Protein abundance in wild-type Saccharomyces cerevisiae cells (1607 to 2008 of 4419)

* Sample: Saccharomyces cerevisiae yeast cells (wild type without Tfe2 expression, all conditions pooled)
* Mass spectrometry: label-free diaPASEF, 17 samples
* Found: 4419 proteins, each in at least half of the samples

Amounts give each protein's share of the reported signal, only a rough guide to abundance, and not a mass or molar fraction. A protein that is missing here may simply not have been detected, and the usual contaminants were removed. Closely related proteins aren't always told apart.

GAD1: 66 ppm; RNQ1: 66 ppm; NVJ2: 66 ppm; LSO2: 65 ppm; VIP1: 65 ppm; PET191: 65 ppm; OCA1: 65 ppm; POS5: 65 ppm; PAT1: 65 ppm; SYF2: 65 ppm; KIC1: 65 ppm; SEC28: 65 ppm; RML2: 65 ppm; BNA4: 65 ppm; CHS5: 65 ppm; VPS5: 65 ppm.
UTP15: 65 ppm; BNA3: 65 ppm; RSN1: 65 ppm; PCT1: 64 ppm; DCP2: 64 ppm; SLX9: 64 ppm; POL2: 64 ppm; MST1: 64 ppm; MAK5: 64 ppm; PAR32: 64 ppm; NOP6: 64 ppm; CTR86: 64 ppm; NAB3: 64 ppm; RSC9: 64 ppm; IVY1: 64 ppm; MLF3: 64 ppm.
MRPL23: 64 ppm; SGN1: 64 ppm; GCD14: 64 ppm; PAM1: 63 ppm; ARE2: 63 ppm; POT1: 63 ppm; DAP2: 63 ppm; UTP18: 63 ppm; ALG5: 63 ppm; TMA17: 63 ppm; YER152C: 63 ppm; FOL2: 63 ppm; SEC1: 63 ppm; UTP7: 63 ppm; KAP104: 63 ppm; CDC14: 63 ppm.
LIP5: 63 ppm; VMA22: 63 ppm; NUP1: 63 ppm; ADH4: 63 ppm; GPP2: 63 ppm; AIM29: 62 ppm; RSR1: 62 ppm; RFT1: 62 ppm; GIM5: 62 ppm; YPI1: 62 ppm; MAL32/MAL12: 62 ppm; IMD2: 62 ppm; UTP13: 62 ppm; APE4: 62 ppm; MRPL50: 62 ppm; YDR061W: 62 ppm.
GRX6: 62 ppm; ISW1: 62 ppm; YMR209C: 62 ppm; YPS1: 62 ppm; RFS1: 62 ppm; TMA16: 62 ppm; AFG2: 62 ppm; CMS1: 62 ppm; YML119W: 62 ppm; PCC1: 62 ppm; MDL1: 62 ppm; SCJ1: 62 ppm; RPC82: 61 ppm; VPS24: 61 ppm; GRX3: 61 ppm; CHS1: 61 ppm.
RBK1: 61 ppm; PGA3: 61 ppm; NAM7: 61 ppm; NOP14: 61 ppm; YHR097C: 61 ppm; DOM34: 61 ppm; SEC66: 61 ppm; CBP6: 61 ppm; MAP2: 61 ppm; MPD1: 61 ppm; MCM2: 61 ppm; SDO1: 60 ppm; YMR090W: 60 ppm; GIP3: 60 ppm; RPF1: 60 ppm; MDY2: 60 ppm.
ABF1: 60 ppm; ESC1: 60 ppm; HCS1: 60 ppm; LGE1: 60 ppm; PGA2: 60 ppm; MCM3: 60 ppm; MBA1: 60 ppm; MHT1: 60 ppm; ADE8: 60 ppm; SPT15: 60 ppm; DDR48: 60 ppm; DFG5: 60 ppm; NUP145: 60 ppm; DUF1: 60 ppm; GAL80: 60 ppm; ELO1: 59 ppm.
STE23: 59 ppm; HLJ1: 59 ppm; LOA1: 59 ppm; DDI1: 59 ppm; BUD21: 59 ppm; SHP1: 59 ppm; GET1: 59 ppm; NOP13: 59 ppm; ORT1: 59 ppm; MAK3: 59 ppm; GLE2: 59 ppm; ALD5: 59 ppm, found in 15 of 17; SDA1: 59 ppm; MLC1: 59 ppm; DIP5: 58 ppm; YBR056W: 58 ppm.
GET4: 58 ppm; FLC2: 58 ppm; TFC3: 58 ppm; MDN1: 58 ppm; SWP1: 58 ppm; HCA4: 58 ppm; DRE2: 58 ppm; NAT5: 58 ppm; ASF1: 58 ppm; CTA1: 58 ppm; SER2: 58 ppm; AGP1: 58 ppm; KTR4: 58 ppm; PLB2: 58 ppm; RPL36A: 57 ppm; TCB2: 57 ppm.
MIT1: 57 ppm; SLA1: 57 ppm; CWP1: 57 ppm; YNR040W: 57 ppm; MAK16: 57 ppm; HBS1: 57 ppm; EMC2: 57 ppm; DUS3: 56 ppm; YCR051W: 56 ppm; GDB1: 56 ppm; CRG1: 56 ppm; ADY2: 56 ppm; SAN1: 56 ppm; SPE2: 56 ppm; YGR250C: 56 ppm; APS1: 56 ppm.
RHO2: 56 ppm; ATG21: 56 ppm; VAN1: 56 ppm; PRP4: 56 ppm; GAL3: 56 ppm; CRH1: 56 ppm; YLR126C: 56 ppm; RNT1: 56 ppm; DDP1: 56 ppm; YPD1: 56 ppm; RRS1: 56 ppm; GCN3: 56 ppm; TAF6: 55 ppm; EBP2: 55 ppm; TYR1: 55 ppm; DIM1: 55 ppm.
NSG1: 55 ppm; ENP2: 55 ppm; DJP1: 55 ppm; SGM1: 55 ppm; GNP1: 55 ppm; NSG2: 55 ppm; SEC12: 55 ppm; MHP1: 55 ppm; TAF5: 55 ppm; CBK1: 55 ppm; PDR16: 55 ppm; POM152: 55 ppm; SCS7: 55 ppm; KAE1: 55 ppm; ELP4: 55 ppm; CAT8: 55 ppm.
TIM22: 55 ppm; SOF1: 55 ppm; BRE5: 55 ppm; MNN1: 55 ppm; GCD1: 55 ppm; CKI1: 54 ppm; POM34: 54 ppm; SED4: 54 ppm; ERG24: 54 ppm; AKR1: 54 ppm; CIT3: 54 ppm; MGR1: 54 ppm; FYV4: 54 ppm; TCD1: 54 ppm; YGR021W: 54 ppm; GET2: 54 ppm.
ENT5: 54 ppm; LAA1: 54 ppm; IMO32: 54 ppm; GIN4: 54 ppm; SSQ1: 54 ppm; CYC8: 54 ppm; ERJ5: 53 ppm; EMI1: 53 ppm; SPE4: 53 ppm; ADE17: 53 ppm; YBL036C: 53 ppm; NAB6: 53 ppm; PAP1: 53 ppm; TFS1: 53 ppm; SEC16: 53 ppm; VPS29: 53 ppm.
PAL1: 53 ppm; YGR042W: 53 ppm; FUI1: 53 ppm; KEI1: 53 ppm; YRO2: 53 ppm; DCW1: 53 ppm; PSY3: 53 ppm; NGR1: 53 ppm; ALD2: 53 ppm; NSP1: 52 ppm; SIN3: 52 ppm; ABZ1: 52 ppm; APM3: 52 ppm; EOS1: 52 ppm; GAT1: 52 ppm; GCG1: 52 ppm.
CCM1: 52 ppm; TRL1: 52 ppm; APT2: 52 ppm; RCL1: 52 ppm; FOL1: 52 ppm; SDH7: 52 ppm; RPM2: 52 ppm; RRP6: 52 ppm; REG1: 52 ppm; NAS6: 52 ppm; UTP21: 52 ppm; OST1: 52 ppm; YHR122W: 52 ppm; GFD1: 52 ppm; UBX2: 52 ppm; PRS4: 52 ppm.
HEM12: 51 ppm; YGL082W: 51 ppm; GAC1: 51 ppm; ELF1: 51 ppm; SWI6: 51 ppm; RQC2: 51 ppm; GPI17: 51 ppm; COQ9: 51 ppm; PPN1: 51 ppm; PAN6: 51 ppm; MRPL44: 51 ppm; ARP7: 51 ppm; COT1: 51 ppm; NUP188: 51 ppm; TRS31: 51 ppm; NNR2: 51 ppm.
NSA1: 51 ppm; GEP7: 51 ppm; MCT1: 51 ppm; GPA1: 50 ppm; SPB4: 50 ppm; HOS3: 50 ppm; GSH2: 50 ppm; IAH1: 50 ppm; CSC1: 50 ppm; SSD1: 50 ppm; PBR1: 50 ppm; ERV1: 50 ppm; NCE103: 50 ppm; MFT1: 50 ppm; BRO1: 50 ppm; ZTA1: 50 ppm.
PMC1: 50 ppm; RTT101: 50 ppm; MGA2: 50 ppm; ADD37: 49 ppm; TYW3: 49 ppm; UFD2: 49 ppm; OCH1: 49 ppm; HEF3: 49 ppm; PHO81: 49 ppm; NOP53: 49 ppm; VPS60: 49 ppm; UTR4: 49 ppm; RPL15B: 49 ppm; YCR090C: 49 ppm; OMS1: 49 ppm; OPI10: 49 ppm.
KIN1: 49 ppm; CMD1: 49 ppm; RIX7: 48 ppm; RFC1: 48 ppm; BRE1: 48 ppm; YGR017W: 48 ppm; HRD1: 48 ppm; FCF1: 48 ppm; PSP2: 48 ppm; VPS4: 48 ppm; PPH21: 48 ppm; SNQ2: 48 ppm; BAP2: 48 ppm; TIM21: 48 ppm; YPR089W: 48 ppm; HSP42: 48 ppm.
ATM1: 48 ppm; DIA4: 48 ppm; UTP30: 48 ppm; SHY1: 48 ppm; PRP40: 48 ppm; SVF1: 48 ppm; SDH4: 48 ppm; PPZ1: 48 ppm; EFM4: 48 ppm; RNY1: 48 ppm; CDC11: 48 ppm; SKP1: 48 ppm; RTT102: 47 ppm; SAT4: 47 ppm; TDA3: 47 ppm; YHR138C: 47 ppm.
RAX2: 47 ppm; PPX1: 47 ppm; OSM1: 47 ppm; RAI1: 47 ppm; MSN5: 47 ppm; YKL091C: 47 ppm; VID22: 47 ppm; NUP100: 47 ppm; MTC3: 47 ppm; SLU7: 47 ppm; RPB4: 47 ppm; YGL185C: 47 ppm; ECM16: 47 ppm; YKL107W: 47 ppm; UBA2: 47 ppm; NDE2: 47 ppm.
PTC5: 47 ppm; YPR011C: 47 ppm; NBP2: 47 ppm; SEC22: 47 ppm; DSE4: 47 ppm; SNX3: 46 ppm; PMT4: 46 ppm; EMP70: 46 ppm; BDF1: 46 ppm; SWH1: 46 ppm; PSD1: 46 ppm; CTK1: 46 ppm; ALG6: 46 ppm; SGV1: 46 ppm; NUP60: 46 ppm; PRP19: 46 ppm.
PNS1: 46 ppm; OSH2: 46 ppm; USA1: 46 ppm; YMR178W: 46 ppm; GLO4: 46 ppm; YJR096W: 46 ppm; RPP1: 46 ppm; DOP1: 46 ppm; FSH3: 46 ppm; MSE1: 46 ppm; SFH1: 46 ppm; TOS1: 46 ppm; YOR283W: 46 ppm; ISM1: 46 ppm; PPH22: 46 ppm; BCH2: 46 ppm.
ROK1: 45 ppm; SLM1: 45 ppm; MCP2: 45 ppm; APM1: 45 ppm; YLR407W: 45 ppm; MDE1: 45 ppm; UBC6: 45 ppm; SET5: 45 ppm; SPC1: 45 ppm; BAR1: 45 ppm; SWC5: 45 ppm; TRZ1: 45 ppm; TOM71: 45 ppm; PSR1: 45 ppm; SCM4: 45 ppm; IMA2: 45 ppm.
ARL1: 45 ppm; TIM8: 45 ppm.